**14-3-3-like protein GF14-C (GF14C) in Oryza sativa [Q6ZKC0]**

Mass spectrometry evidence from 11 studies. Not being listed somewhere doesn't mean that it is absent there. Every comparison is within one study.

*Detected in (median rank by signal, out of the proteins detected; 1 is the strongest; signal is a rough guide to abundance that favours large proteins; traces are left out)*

- shoot — #17 of 4300 (1 study)
- shoot (Oryza sativa with Rhizoctonia solani) — #20 of 4300 (1 study)
- anther — #47 of 1700 (1 study)
- seed — #180 of 6000 (1 study)
- seedling — #150 of 4200 (1 study)
- leaf — #150 of 2900 (7 studies, 37 to 510)
- cultured cells — #150 of 1900 (1 study)
- leaf (Oryza sativa with Schizotetranychus oryzae) — #150 of 510 (1 study)
- leaf (Oryza sativa with Magnaporthe oryzae) — #1100 of 2300 (1 study)

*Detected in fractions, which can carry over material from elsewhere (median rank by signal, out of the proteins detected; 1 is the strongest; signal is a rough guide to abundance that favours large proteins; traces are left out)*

- shoot, extracellular vesicles — #38 of 3900 (1 study)
- shoot, extracellular vesicles (Oryza sativa with Rhizoctonia solani) — #57 of 3300 (1 study)

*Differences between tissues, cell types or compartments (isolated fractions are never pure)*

- Oryza sativa | seed vs leaf | 3.3-fold higher (n=3)